Kidney proteome of mice with liver-specific urate oxidase deletion versus controls (1 to 254 of 764)

Mice, unlike humans, carry urate oxidase (uricase, encoded by Uox), a liver enzyme that converts uric acid to allantoin. Deleting Uox in hepatocytes makes the mice spontaneously hyperuricemic, which models the kidney damage associated with high uric acid. Whole kidneys from untreated knockout mice were compared with kidneys from control mice.

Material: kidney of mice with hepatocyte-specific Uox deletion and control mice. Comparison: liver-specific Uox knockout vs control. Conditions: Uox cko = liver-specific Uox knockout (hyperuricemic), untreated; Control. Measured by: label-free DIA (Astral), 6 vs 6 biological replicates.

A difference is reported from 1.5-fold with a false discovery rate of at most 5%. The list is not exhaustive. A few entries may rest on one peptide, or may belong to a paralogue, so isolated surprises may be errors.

Of 8115 proteins tested, 457 were higher and 307 lower in “Uox cko” than in “Control”.

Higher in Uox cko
- Acsm3 – Acyl-coenzyme A synthetase ACSM3, mitochondrial: 13x, 6/6 agree
- IGHG2 – IgG2: 12x, 6/6 agree
- Umod – Uromodulin: 9.5x, 6/6 agree
- Aoc1 – Diamine oxidase [copper-containing]: 7.7x, 6/6 agree
- Mup20 – Major urinary protein 20: 6.9x, 6/6 agree
- Vhl – von Hippel-Lindau disease tumor suppressor: 6.7x, 3/3 agree
- Krt19 – Keratin, type I cytoskeletal 19: 6.5x, 6/6 agree
- Mup18 – Major urinary protein 18: 6.2x, 6/6 agree
- Mup3 – Major urinary protein 3: 6.1x, 6/6 agree
- Serpina1e – Alpha-1-antitrypsin 1-5: 5.9x, 6/6 agree
- Pigr – Polymeric immunoglobulin receptor: 5.8x, 6/6 agree
- H2-Aa – H-2 class II histocompatibility antigen, A-B alpha chain: 5.5x, 6/6 agree
- Mup2 – Major urinary protein 2: 5.3x, 6/6 agree
- Col12a1 – Collagen alpha-1(XII) chain: 5x, 6/6 agree
- C1qtnf5 – Complement C1q tumor necrosis factor-related protein 5: 4.9x, 6/6 agree
- H2-Ab1 – H-2 class II histocompatibility antigen, A beta chain: 4.7x, 6/6 agree
- Aif1 – Allograft inflammatory factor 1: 4.6x, 6/6 agree
- Thy1 – Thy-1 membrane glycoprotein: 4.6x, 6/6 agree
- Tnc – Tenascin: 4.4x, 6/6 agree
- S100a6 – Protein S100-A6: 4.2x, 6/6 agree
- Ogn – Mimecan: 4.2x, 6/6 agree
- Cd44 – CD44 antigen: 4.2x, 6/6 agree
- Mrc1 – Macrophage mannose receptor 1: 4.2x, 6/6 agree
- Lsp1 – Lymphocyte-specific protein 1: 4.1x, 6/6 agree
- C5ar1 – C5a anaphylatoxin chemotactic receptor 1: 3.9x, 6/6 agree
- Ces1 – Liver carboxylesterase 1: 3.9x, 6/6 agree
- Rac2 – Ras-related C3 botulinum toxin substrate 2: 3.9x, 6/6 agree
- Lpxn – Leupaxin: 3.8x, 6/6 agree
- S100a4 – Protein S100-A4: 3.8x, 6/6 agree
- Myo1g – Unconventional myosin-Ig: 3.7x, 6/6 agree
- Itgb2 – Integrin beta-2: 3.6x, 6/6 agree
- Trpc4 – Short transient receptor potential channel 4: 3.6x, 4/4 agree
- A2m – Alpha-2-macroglobulin-P: 3.6x, 6/6 agree
- H2-Eb1 – H-2 class II histocompatibility antigen, E-B beta chain: 3.5x, 6/6 agree
- Hcls1 – Hematopoietic lineage cell-specific protein: 3.5x, 6/6 agree
- Aldh1a2 – Retinal dehydrogenase 2: 3.5x, 6/6 agree
- Vav1 – Proto-oncogene vav: 3.5x, 6/6 agree
- Krt8 – Keratin, type II cytoskeletal 8: 3.4x, 6/6 agree
- Coro1a – Coronin-1A: 3.4x, 6/6 agree
- Sec11c – Signal peptidase complex catalytic subunit SEC11C: 3.3x, 6/6 agree
- Cd74 – H-2 class II histocompatibility antigen gamma chain: 3.3x, 6/6 agree
- H1-3 – Histone H1.3: 3.3x, 6/6 agree
- Pxdn – Peroxidasin homolog: 3.2x, 6/6 agree
- Sdcbp – Syntenin-1: 3.2x, 6/6 agree
- Ncf2 – Neutrophil cytosol factor 2: 3.2x, 6/6 agree
- Lcn2 – Neutrophil gelatinase-associated lipocalin: 3.2x, 6/6 agree
- Spon1 – Spondin-1: 3.2x, 6/6 agree
- Sash3 – SAM and SH3 domain-containing protein 3: 3.2x, 6/6 agree
- Dpysl3 – Dihydropyrimidinase-related protein 3: 3.1x, 6/6 agree
- Pld4 – 5'-3' exonuclease PLD4: 3.1x, 6/6 agree
- Ear2 – Eosinophil cationic protein 2: 3.1x, 6/6 agree
- Ptprc – Receptor-type tyrosine-protein phosphatase C: 3.1x, 6/6 agree
- Cd48 – CD48 antigen: 3x, 6/6 agree
- Basp1 – Brain acid soluble protein 1: 3x, 6/6 agree
- Ckm – Creatine kinase M-type: 3x, 6/6 agree
- Fcer1g – High affinity immunoglobulin epsilon receptor subunit gamma: 3x, 6/6 agree
- Limd2 – LIM domain-containing protein 2: 3x, 6/6 agree
- Col1a1 – Collagen alpha-1(I) chain: 3x, 6/6 agree
- Myh2 – Myosin-2: 2.9x, 5/5 agree
- Mgl2 – Macrophage galactose N-acetyl-galactosamine specific lectin 2: 2.9x, 6/6 agree
- Plbd1 – Phospholipase B-like 1: 2.9x, 6/6 agree
- Dock2 – Dedicator of cytokinesis protein 2: 2.9x, 6/6 agree
- Anxa1 – Annexin A1: 2.8x, 6/6 agree
- Cygb – Cytoglobin: 2.8x, 6/6 agree
- Was – Actin nucleation-promoting factor WAS: 2.8x, 6/6 agree
- Cst6 – Cst6 protein: 2.8x, 6/6 agree
- Apbb1ip – Amyloid beta A4 precursor protein-binding family B member 1-interacting protein: 2.8x, 6/6 agree
- Lgals3bp – Galectin-3-binding protein: 2.8x, 6/6 agree
- Cybb – NADPH oxidase 2: 2.7x, 6/6 agree
- Hck – Tyrosine-protein kinase HCK: 2.7x, 6/6 agree
- Arhgap30 – Rho GTPase-activating protein 30: 2.7x, 6/6 agree
- Lcp1 – Plastin-2: 2.7x, 6/6 agree
- Myo1f – Unconventional myosin-If: 2.7x, 6/6 agree
- Sting1 – Stimulator of interferon genes protein: 2.7x, 6/6 agree
- Col1a2 – Collagen alpha-2(I) chain: 2.7x, 6/6 agree
- Bgn – Biglycan: 2.6x, 6/6 agree
- Lbh – Protein LBH: 2.6x, 6/6 agree
- Tmsb4x – Thymosin beta-4: 2.6x, 6/6 agree
- Col3a1 – Collagen alpha-1(III) chain: 2.6x, 6/6 agree
- Cyp2u1 – Cytochrome P450 2U1: 2.6x, 5/6 agree
- Mfge8 – Lactadherin: 2.6x, 6/6 agree
- Rcn3 – Reticulocalbin-3: 2.6x, 6/6 agree
- Ctsc – Dipeptidyl peptidase 1: 2.6x, 6/6 agree
- Mcm7 – DNA replication licensing factor MCM7: 2.6x, 6/6 agree
- Matn2 – Matrilin-2: 2.6x, 6/6 agree
- S100a9 – Protein S100-A9: 2.6x, 6/6 agree
- Igha – Immunoglobulin heavy constant alpha: 2.6x, 6/6 agree
- Efemp2 – EGF-containing fibulin-like extracellular matrix protein 2: 2.6x, 6/6 agree
- Prelp – Prolargin: 2.6x, 6/6 agree
- Mpz – Myelin protein P0: 2.6x, 5/5 agree
- Tspan6 – Tetraspanin-6: 2.6x, 6/6 agree
- Mdk – Midkine: 2.5x, 6/6 agree
- Tmprss2 – Transmembrane protease serine 2: 2.5x, 6/6 agree
- Mt2 – Metallothionein-2: 2.5x, 6/6 agree
- Mogat1 – 2-acylglycerol O-acyltransferase 1: 2.5x, 6/6 agree
- Wfdc2 – WAP four-disulfide core domain protein 2: 2.5x, 6/6 agree
- Ly6d – Lymphocyte antigen 6D: 2.5x, 5/5 agree
- Sparc – SPARC: 2.5x, 6/6 agree
- Camk1d – Calcium/calmodulin-dependent protein kinase type 1D: 2.5x, 6/6 agree
- Anxa9 – Annexin A9: 2.5x, 6/6 agree
- Smoc2 – SPARC-related modular calcium-binding protein 2: 2.5x, 6/6 agree
- Ahnak2 – AHNAK nucleoprotein 2: 2.5x, 6/6 agree
- Ckb – Creatine kinase B-type: 2.4x, 6/6 agree
- H1-5 – Histone H1.5: 2.4x, 6/6 agree
- Dcn – Decorin: 2.4x, 6/6 agree
- C7 – Complement component C7: 2.4x, 6/6 agree
- Gpc6 – Glypican-6: 2.4x, 6/6 agree
- Cd14 – Monocyte differentiation antigen CD14: 2.4x, 6/6 agree
- Mcm6 – DNA replication licensing factor MCM6: 2.4x, 6/6 agree
- Unc93b1 – Protein unc-93 homolog B1: 2.4x, 6/6 agree
- Sfn – 14-3-3 protein sigma: 2.4x, 6/6 agree

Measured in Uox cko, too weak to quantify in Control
- Mup1 – Major urinary protein 1: 5/6 replicates
- Fgl2 – Fibroleukin: 6/6 replicates
- Cd68 – Macrosialin: 6/6 replicates
- Dmrt2 – Doublesex- and mab-3-related transcription factor 2: 6/6 replicates
- Fyb1 – FYN-binding protein 1: 6/6 replicates
- Olfm4 – Olfactomedin-4: 6/6 replicates
- Ncbp2as2 – RIKEN cDNA 0610012G03 gene: 6/6 replicates
- Eif2ak3 – Eukaryotic translation initiation factor 2-alpha kinase 3: 5/6 replicates
- Cip2a – Protein CIP2A: 5/6 replicates
- Msr1 – Macrophage scavenger receptor types I and II: 5/6 replicates
- Adh7 – All-trans-retinol dehydrogenase [NAD(+)] ADH7: 5/6 replicates
- Fbn2 – Fibrillin-2: 6/6 replicates
- Tpbg – Trophoblast glycoprotein: 6/6 replicates
- Idua – Alpha-L-iduronidase: 6/6 replicates
- Fcgr1 – High affinity immunoglobulin gamma Fc receptor I: 6/6 replicates
- Cul7 – Cullin-7: 5/6 replicates
- Cd300ld3 – CMRF35-like molecule 3: 6/6 replicates
- Hpgds – Hematopoietic prostaglandin D synthase: 5/6 replicates
- Dclk1 – Serine/threonine-protein kinase DCLK1: 5/6 replicates
- Ctsk – Cathepsin K: 6/6 replicates
- Jund – Transcription factor JunD: 5/6 replicates
- Clec4a1 – C-type lectin domain family 4, member a1: 6/6 replicates
- Ccdc102a – Coiled-coil domain-containing protein 102A: 5/6 replicates
- Scube1 – Signal peptide, CUB and EGF-like domain-containing protein 1: 6/6 replicates
- Dok3 – Docking protein 3: 5/6 replicates
- Loxl1 – Lysyl oxidase homolog 1: 5/6 replicates
- Ly6c2 – Lymphocyte antigen 6C2: 6/6 replicates
- Mideas – Mitotic deacetylase associated SANT domain protein: 5/6 replicates
- Gan – Gigaxonin: 6/6 replicates
- Apobec3 – DNA dC->dU-editing enzyme APOBEC-3: 6/6 replicates
- Relb – Transcription factor RelB: 6/6 replicates

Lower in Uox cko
- Ugt1a2 – UDP-glucuronosyltransferase 1-2: 12x, 5/5 agree
- Hpd – 4-hydroxyphenylpyruvate dioxygenase: 6.1x, 6/6 agree
- Aadat – Kynurenine/alpha-aminoadipate aminotransferase, mitochondrial: 6x, 6/6 agree
- Bhmt – Betaine--homocysteine S-methyltransferase 1: 5x, 6/6 agree
- Slc22a19 – Solute carrier family 22 member 19: 4.4x, 6/6 agree
- Slc25a48 – Solute carrier family 25 member 48: 4.2x, 5/5 agree
- Cyp2d12 – Cytochrome P450: 3.4x, 6/6 agree
- Akr1c18 – Aldo-keto reductase family 1 member C18: 3x, 6/6 agree
- Kyat3 – Kynurenine--oxoglutarate transaminase 3: 2.9x, 6/6 agree
- Sec14l3 – SEC14-like 3 (S. cerevisiae): 2.9x, 4/4 agree
- Igkv4-68 – Immunoglobulin kappa variable 4-68: 2.8x, 4/4 agree
- Flvcr2 – Choline/ethanolamine transporter FLVCR2: 2.8x, 6/6 agree
- Hao2 – 2-Hydroxyacid oxidase 2: 2.8x, 6/6 agree
- Acsm1 – Acyl-coenzyme A synthetase ACSM1, mitochondrial: 2.7x, 6/6 agree
- Cbr1 – Carbonyl reductase [NADPH] 1: 2.7x, 6/6 agree
- Gsta4 – Glutathione S-transferase A4: 2.7x, 6/6 agree
- Dlg5 – Disks large homolog 5: 2.7x, 3/3 agree
- Abcb1b – ATP-dependent translocase ABCB1: 2.7x, 6/6 agree
- Prodh2 – Hydroxyproline dehydrogenase: 2.6x, 6/6 agree
- Kynu – Kynureninase: 2.6x, 6/6 agree
- Cyp4a14 – Cytochrome P450 4A14: 2.5x, 6/6 agree
- Hacl1 – 2-hydroxyacyl-CoA lyase 1: 2.4x, 6/6 agree
- Gsta2 – Glutathione S-transferase A2: 2.4x, 6/6 agree
- Hdac11 – Histone deacetylase 11: 2.4x, 5/5 agree
- Cyp2d26 – Cytochrome P450 2D26: 2.4x, 6/6 agree
- Slc22a5 – Organic cation/carnitine transporter 2: 2.4x, 6/6 agree
- Mme – Neprilysin: 2.4x, 6/6 agree
- Slc22a26 – Solute carrier family 22 (organic cation transporter), member 26: 2.4x, 6/6 agree
- Gldc – Glycine dehydrogenase (decarboxylating), mitochondrial: 2.3x, 6/6 agree
- Acot3 – Acyl-coenzyme A thioesterase 3: 2.3x, 6/6 agree
- Slc23a1 – Solute carrier family 23 member 1: 2.3x, 6/6 agree
- Trpc2 – Short transient receptor potential channel 2: 2.3x, 5/5 agree
- Rdh16f2 – Cis-retinol/3alpha hydroxysterol short-chain dehydrogenase-like protein: 2.3x, 6/6 agree
- Ttc36 – Tetratricopeptide repeat protein 36: 2.3x, 6/6 agree
- Lyplal1 – Lysophospholipase-like protein 1: 2.2x, 6/6 agree
- Slc22a4 – Solute carrier family 22 member 4: 2.2x, 6/6 agree
- Tcaf1 – TRPM8 channel-associated factor 1: 2.2x, 3/3 agree
- Smim24 – Small integral membrane protein 24: 2.2x, 6/6 agree
- Gsta5 – Glutathione S-transferase: 2.2x, 6/6 agree
- Slc9a2 – Sodium/hydrogen exchanger 2: 2.2x, 5/5 agree
- Q61649 – Alpha-globin mRNA: 2.1x, 6/6 agree
- Slc16a4 – Monocarboxylate transporter 5: 2.1x, 6/6 agree
- Ren1 – Renin-1: 2.1x, 6/6 agree
- Baiap2l2 – BAR/IMD domain-containing adapter protein 2-like 2: 2.1x, 6/6 agree
- Prelid1 – PRELI domain-containing protein 1, mitochondrial: 2.1x, 6/6 agree
- Slc15a2 – Solute carrier family 15 member 2: 2.1x, 6/6 agree
- Ugt2b34 – UDP-glucuronosyltransferase: 2.1x, 6/6 agree
- Kat6b – Histone acetyltransferase KAT6B: 2.1x, 5/5 agree
- Nbr1 – Next to BRCA1 gene 1 protein: 2x, 3/3 agree
- Syp – Synaptophysin: 2x, 6/6 agree
- Ddc – Aromatic-L-amino-acid decarboxylase: 2x, 6/6 agree
- Slc5a10 – Sodium/mannose cotransporter SLC5A10: 2x, 6/6 agree
- Emx1 – Homeobox protein EMX1: 2x, 6/6 agree
- Eml5 – Echinoderm microtubule-associated protein-like 5: 2x, 5/5 agree
- Gpx1 – Glutathione peroxidase 1: 2x, 6/6 agree
- Cth – Cystathionine gamma-lyase: 2x, 6/6 agree
- Acnat2 – Acyl-coenzyme A amino acid N-acyltransferase 2: 2x, 6/6 agree
- Ihh – Indian hedgehog protein: 2x, 6/6 agree
- Abat – 4-aminobutyrate aminotransferase, mitochondrial: 2x, 6/6 agree
- P01636 – Ig kappa chain V-V region MOPC 149: 2x, 3/3 agree
- Cnnm4 – Metal transporter CNNM4: 1.9x, 5/5 agree
- Slc13a2 – Solute carrier family 13 member 2: 1.9x, 6/6 agree
- Aqp4 – Aquaporin-4: 1.9x, 5/5 agree
- Gstk1 – Glutathione S-transferase kappa 1: 1.9x, 6/6 agree
- Slc6a19 – Sodium-dependent neutral amino acid transporter B(0)AT1: 1.9x, 6/6 agree
- Msrb1 – Methionine-R-sulfoxide reductase B1: 1.9x, 6/6 agree
- Acox2 – Peroxisomal acyl-coenzyme A oxidase 2: 1.9x, 6/6 agree
- Acy1 – Aminoacylase-1: 1.9x, 6/6 agree
- Slc6a18 – Sodium-dependent neutral amino acid transporter B(0)AT3: 1.9x, 6/6 agree
- Alpl – Alkaline phosphatase, tissue-nonspecific isozyme: 1.9x, 6/6 agree
- Sardh – Sarcosine dehydrogenase, mitochondrial: 1.9x, 6/6 agree
- Hsd3b9 – Hydroxy-delta-5-steroid dehydrogenase, 3 beta- and steroid delta-isomerase 9: 1.9x, 6/6 agree
- B9d2 – B9 domain-containing protein 2: 1.9x, 4/4 agree
- Slc22a8 – Organic anion transporter 3: 1.9x, 6/6 agree
- Rhcg – Ammonium transporter Rh type C: 1.9x, 6/6 agree
- Cltrn – Collectrin: 1.9x, 6/6 agree
- Slc5a2 – Sodium/glucose cotransporter 2: 1.9x, 6/6 agree
- Lad1 – Ladinin-1: 1.9x, 6/6 agree
- Cys1 – Cystin-1: 1.9x, 3/3 agree
- Abcb1a – ATP-dependent translocase ABCB1: 1.9x, 6/6 agree
- Oat – Ornithine aminotransferase, mitochondrial: 1.9x, 6/6 agree
- Cyp2j11 – Cytochrome P450, family 2, subfamily j, polypeptide 11: 1.9x, 6/6 agree
- Slc22a13 – Solute carrier family 22 member 13: 1.9x, 6/6 agree
- Acnat1 – Acyl-coenzyme A amino acid N-acyltransferase 1: 1.9x, 6/6 agree
- A730089K16Rik – Uncharacterized protein: 1.9x, 6/6 agree
- Mccc2 – Methylcrotonoyl-CoA carboxylase beta chain, mitochondrial: 1.9x, 6/6 agree
- Il1rn – Interleukin-1 receptor antagonist protein: 1.9x, 6/6 agree
- Gatm – Glycine amidinotransferase, mitochondrial: 1.9x, 6/6 agree
- Prodh – Proline dehydrogenase 1, mitochondrial: 1.9x, 6/6 agree
- Gatd3a – Glutamine amidotransferase like class 1 domain containing 3A: 1.9x, 6/6 agree
- Fbp2 – Fructose-1,6-bisphosphatase isozyme 2: 1.9x, 6/6 agree
- Enpp3 – Ectonucleotide pyrophosphatase/phosphodiesterase family member 3: 1.8x, 6/6 agree
- Slc5a9 – Sodium/glucose cotransporter 4: 1.8x, 6/6 agree
- Hsd3b4 – NADPH-dependent 3-keto-steroid reductase Hsd3b4: 1.8x, 6/6 agree
- Acss1 – Acetyl-coenzyme A synthetase 2-like, mitochondrial: 1.8x, 6/6 agree
- Slc12a3 – Solute carrier family 12 member 3: 1.8x, 6/6 agree
- Mrm2 – rRNA methyltransferase 2, mitochondrial: 1.8x, 5/5 agree
- V9GZG5 – Glutamine synthetase: 1.8x, 6/6 agree
- Ceacam1 – Cell adhesion molecule CEACAM1: 1.8x, 6/6 agree
- Slc7a8 – Large neutral amino acids transporter small subunit 2: 1.8x, 6/6 agree
- Adra2b – Alpha-2B adrenergic receptor: 1.8x, 4/4 agree
- Uroc1 – Urocanate hydratase: 1.8x, 6/6 agree
- Pet100 – Protein PET100 homolog, mitochondrial: 1.8x, 6/6 agree
- Prps1l1 – ribose-phosphate diphosphokinase: 1.8x, 5/5 agree
- Napsa – Napsin-A: 1.8x, 6/6 agree
- Isoc2a – Isochorismatase domain-containing protein 2A: 1.8x, 6/6 agree
- Padi2 – Protein-arginine deiminase type-2: 1.8x, 5/5 agree
- Slc2a9 – Solute carrier family 2, facilitated glucose transporter member 9: 1.8x, 6/6 agree
- Acaa2 – 3-ketoacyl-CoA thiolase, mitochondrial: 1.8x, 6/6 agree
- Slc5a11 – Sodium/myo-inositol cotransporter 2: 1.8x, 6/6 agree
- Kmo – Kynurenine 3-monooxygenase: 1.8x, 6/6 agree

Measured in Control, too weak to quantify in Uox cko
- Mapkbp1 – Mitogen-activated protein kinase-binding protein 1: 6/6 replicates

The increases are dominated by immune-cell and injury markers: MHC class II chains, Aif1, Cd68, Mrc1 and Msr1 from macrophages, extracellular matrix proteins such as tenascin, collagen XII and mimecan, and the tubular injury marker keratin 19. Decreases fall mostly on proximal tubule transporters and metabolic enzymes, such as Slc22a5, Slc22a19, Hao2, Bhmt and kynureninase, which is consistent with tubular injury. Major urinary proteins are made in the liver and reach the kidney by filtration, so their higher levels may reflect altered liver output or handling of filtered protein rather than kidney synthesis.